## SPCS3 Signal peptidase complex subunit 3, Sus scrofa

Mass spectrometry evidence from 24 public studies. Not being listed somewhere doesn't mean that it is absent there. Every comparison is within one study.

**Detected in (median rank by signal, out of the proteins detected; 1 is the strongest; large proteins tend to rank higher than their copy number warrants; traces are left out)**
* liver — #500 of 5600 (1 study)
* lung — #620 of 4600 (1 study)
* pancreas — #800 of 6500 (2 studies, 470 to 1100)
* proximal colon — #620 of 3500 (1 study)
* pituitary gland — #970 of 6400 (1 study)
* lung — #1000 of 6100 (1 study)
* pancreatic ductal organoids — #1300 of 8300 (1 study)
* cecum — #1000 of 3500 (1 study)
* duodenum — #1100 of 3500 (1 study)
* sperm — #770 of 1700 (1 study)
* stomach fundus — #920 of 2400 (1 study)
* distal colon — #1300 of 3200 (1 study)
* vocal fold — #930 of 1600 (1 study)
* stomach pylorus — #1300 of 3000 (1 study)
* sperm — #1100 of 1800 (1 study)
* artery — #1200 of 2100 (1 study)
* granulosa cells — #1700 of 3700 (2 studies, 1300 to 2000)
* lung lower lobe — #1600 of 3200 (1 study)
* kidney — #1600 of 3300 (1 study)
* left atrium — #2000 of 5200 (1 study)
* right atrium — #2100 of 5200 (1 study)
* ileum — #1700 of 3300 (1 study)
* lung upper lobe — #1600 of 2900 (1 study)
* peripheral blood mononuclear cells — #1600 of 2800 (1 study)
* airway leukocytes — #1500 of 2400 (1 study)
* heart — #1600 of 2400 (1 study)
* right ventricle — #2800 of 5000 (1 study)
* longissimus dorsi muscle — #3000 of 5100 (1 study)
* anterior pituitary cells — #3500 of 6400 (1 study)
* cerebral cortex — #3000 of 4600 (1 study)
* caudate nucleus — #3500 of 5100 (1 study)

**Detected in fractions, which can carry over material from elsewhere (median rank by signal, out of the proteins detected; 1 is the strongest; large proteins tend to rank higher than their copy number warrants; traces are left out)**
* liver, microsomes — #500 of 1800 (1 study)